Bos taurus ATP-dependent RNA helicase A (DHX9)

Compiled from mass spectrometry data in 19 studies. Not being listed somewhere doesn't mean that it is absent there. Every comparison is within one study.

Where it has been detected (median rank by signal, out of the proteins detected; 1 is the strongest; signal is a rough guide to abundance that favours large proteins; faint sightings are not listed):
- milk somatic cells: no. 43 of 1500 (1 study)
- peripheral blood lymphocytes: no. 62 of 1900 (1 study)
- rumen epithelium: no. 100 of 3000 (1 study)
- anterior pituitary: no. 140 of 3800 (1 study)
- MDBK cells: no. 140 of 3100 (1 study)
- MDBK cells (Bos taurus with Caprine alphaherpesvirus 1): no. 140 of 3100 (1 study)
- arcuate nucleus: no. 180 of 4300 (1 study)
- blastocyst: no. 170 of 2200 (2 studies, 160 to 180)
- kidney: no. 310 of 5200 (1 study)
- cumulus cells: no. 210 of 2100 (1 study)
- testis: no. 360 of 4400 (1 study)
- granulosa cells: no. 440 of 4100 (1 study)
- endometrial epithelial cells: no. 330 of 1700 (1 study)
- corpus luteum: no. 460 of 1700 (1 study)
- oocytes: no. 280 of 560 (1 study)
- myoblasts: no. 1000 of 4800 (1 study)
- submandibular gland: no. 1400 of 3100 (1 study)

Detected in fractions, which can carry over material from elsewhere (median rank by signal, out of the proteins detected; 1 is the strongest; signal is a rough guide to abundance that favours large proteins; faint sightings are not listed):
- uterine fluid, extracellular vesicles: no. 280 of 1200 (1 study)

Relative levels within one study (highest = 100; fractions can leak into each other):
- blastocyst 100, 8-12 cell embryo 5, 4-6 cell embryo 4

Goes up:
- blastocyst vs 8-12 cell stage, in pools of 4 in vivo-developed embryos from Holstein donor cows: 23-fold (n=4)

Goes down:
- estrous cycle day 3-4 vs day 1-2, in corpus luteum of German Fleckvieh dairy cows: 2-fold (n=8)
- estrous cycle day 8-12 vs day 5-7, in corpus luteum of German Fleckvieh dairy cows: 2.7-fold (n=8)